# Synaptojanin-2 (Synj2), Mus musculus [Q9D2G5]

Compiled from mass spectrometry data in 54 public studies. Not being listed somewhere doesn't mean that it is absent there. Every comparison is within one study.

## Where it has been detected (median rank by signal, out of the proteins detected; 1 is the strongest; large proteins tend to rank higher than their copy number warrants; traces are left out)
- Pfa1 cells	rank 1000 of 4100 (1 study)
- pericytes	rank 1500 of 5000 (1 study)
- lung adenocarcinoma cells	rank 2000 of 5500 (1 study)
- Hoxb8-derived macrophages	rank 2400 of 4300 (1 study)
- thymus	rank 3300 of 8000 (1 study)
- ML-1 cells	rank 3100 of 7100 (1 study)
- calvaria	rank 2500 of 4600 (1 study)
- NIH-3T3 cells	rank 3300 of 6200 (2 studies, 2400 to 4200)
- pancreas	rank 3700 of 7900 (1 study)
- BV-2 cells	rank 3200 of 6100 (2 studies, 3100 to 3400)
- fibroblasts	rank 3800 of 7900 (1 study)
- thoracic aorta	rank 3800 of 7900 (1 study)
- lung fibroblasts	rank 3600 of 7100 (1 study)
- intestinal crypts	rank 2800 of 4100 (1 study)
- mast cells	rank 3600 of 6600 (1 study)
- bone marrow-derived macrophages	rank 3800 of 7100 (4 studies, 3100 to 5300)
- striatum	rank 4000 of 7800 (1 study)
- IMG microglial cells	rank 4200 of 8100 (1 study)
- muscle stem cells	rank 3900 of 6900 (1 study)
- thalamus	rank 4400 of 8800 (1 study)
- C2C12 cells	rank 4200 of 7200 (1 study)
- spinal cord	rank 4100 of 6900 (1 study)
- lung	rank 4800 of 9400 (2 studies, 3500 to 6100)
- embryonic fibroblasts	rank 4300 of 7300 (8 studies, middle half 3900 to 4500)
- kidney	rank 3900 of 5700 (1 study)
- brain	rank 5000 of 9400 (3 studies, 1700 to 6100)
- tenocytes	rank 4100 of 6200 (1 study)
- glomeruli	rank 5300 of 9700 (1 study)
- colon epithelial cells	rank 5000 of 7700 (1 study)
- testis	rank 5800 of 9600 (2 studies, 5700 to 5900)
- spinal cord macrophages	rank 5700 of 8400 (1 study)

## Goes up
- CD3/CD28 activation for 48 h vs non-stimulated, empty vector — primary CD4+ T cells from mice transduced with an empty vector — quantified only in Control 48 h (n=4)

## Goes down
- CYLD-deficient vs wild-type, day 3 of reprogramming — mouse embryonic fibroblasts and early iPSC colonies during reprogramming with Yamanaka factors — 1.9× (n=3)
- CYLD-deficient vs wild-type, day 4 of reprogramming — mouse embryonic fibroblasts and early iPSC colonies during reprogramming with Yamanaka factors — 1.9× (n=3)

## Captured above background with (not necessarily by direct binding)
- PSD95 turboID vs cytosolic turboID — streptavidin pull-downs of biotinylated proteins from mouse cortical neurons — quantified only in PSD95 turboID (n=2)
- PSD95 intrabody-TurboID vs control TurboID, wild-type mice, 1 month — biotinylated proteins captured from hippocampal CA1 pyramidal neurons of mice — 3.1× (n=4)
- PSD95 intrabody-TurboID vs control TurboID, wild-type mice, 6 months — biotinylated proteins captured from hippocampal CA1 pyramidal neurons of mice — 2.5× (n=4)
- PSD95 intrabody-TurboID vs control TurboID — biotinylated proteins captured from hippocampal CA1 pyramidal neurons of mice — 2.8× (n=4)
- BirA*-β-Pix proximity labelling vs BirA* control — streptavidin pull-downs of biotinylated proteins from mouse im-PSC-C2 pancreatic fibroblasts — quantified only in β-Pix bait (n=3)
- BIN1 isoform 1-TurboID vs cytosolic TurboID proximity labeling — streptavidin pull-downs of TurboID-biotinylated proteins from mouse N2a neuroblastoma cells stably expressing TurboID, labelled with 50 µM biotin for 30 min — 7.8× (n=3)
- Anxa1-Cre APEX2 pull-down vs Cre-negative control, Lrrk2 G2019S vehicle — streptavidin pull-downs of APEX2-biotinylated proteins from the striatum of adult mice with Anxa1-Cre-targeted dopamine axons — quantified only in G2019S vehicle (n=3)

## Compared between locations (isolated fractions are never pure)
- dorsal spinal cord vs dorsal root ganglia — Mus musculus — quantified only in Spinal cord (n=6)